# TRM732 (tRNA (32-2'-O)-methyltransferase regulator TRM732) in Saccharomyces cerevisiae [Q03496]

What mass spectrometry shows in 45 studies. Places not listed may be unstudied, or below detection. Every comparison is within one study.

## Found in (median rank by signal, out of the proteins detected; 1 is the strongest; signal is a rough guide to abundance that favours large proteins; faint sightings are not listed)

* cultured cells: rank 1600 of 3600 (43 studies, middle half 1300 to 2000)

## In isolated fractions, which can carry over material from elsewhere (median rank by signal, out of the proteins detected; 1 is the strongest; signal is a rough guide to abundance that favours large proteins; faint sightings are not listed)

* cultured cells, ribosomes: rank 380 of 1900 (1 study)
* cultured cells, cytosol: rank 760 of 2600 (1 study)
* cultured cells, chromatin: rank 1100 of 4300 (2 studies, 1000 to 1100)
* cultured cells, insoluble fraction: rank 970 of 3300 (1 study)

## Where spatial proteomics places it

* cytosol: yeast cells

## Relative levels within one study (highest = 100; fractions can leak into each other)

* fractions of cultured cells: cytosol 100, 6,000 g pellet 12, 12,000 g pellet 12, 24,000 g pellet 10, down to 78,000 g pellet 3

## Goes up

* Saccharomyces cerevisiae cells; 2 h recovery vs YPE growth, wild type: 1.7x (n=3)

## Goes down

* wild-type Saccharomyces cerevisiae cells grown in SCD medium; tunicamycin (4 h) vs untreated: 2.1x (n=4)
* whole-cell homogenate of Saccharomyces cerevisiae (strain SSY122) cells grown in SCD medium; 2 ug/ml tunicamycin (3 h) vs untreated: 2x (n=3)